Title: Dnaaf2 Protein kintoun in Rattus norvegicus [Q5FVL7]

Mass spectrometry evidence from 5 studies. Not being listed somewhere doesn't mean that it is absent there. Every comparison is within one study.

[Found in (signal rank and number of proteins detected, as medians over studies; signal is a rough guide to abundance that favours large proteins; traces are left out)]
- spermatocytes: #600 of 4300 (1 study)
- spermatids: #850 of 4200 (1 study)
- testis: #1900 of 4200 (2 studies, 1900 to 2000)
- medial amygdala: #2500 of 4500 (1 study)
- Sertoli cells: #3100 of 4400 (1 study)
- neurointermediate lobe of pituitary: #4700 of 7800 (1 study)

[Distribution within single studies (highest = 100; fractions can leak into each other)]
- testis 100, skeletal muscle 37, lung 30

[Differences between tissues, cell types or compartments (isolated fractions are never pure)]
- Rattus norvegicus; testis vs kidney: quantified only in testis (n=4)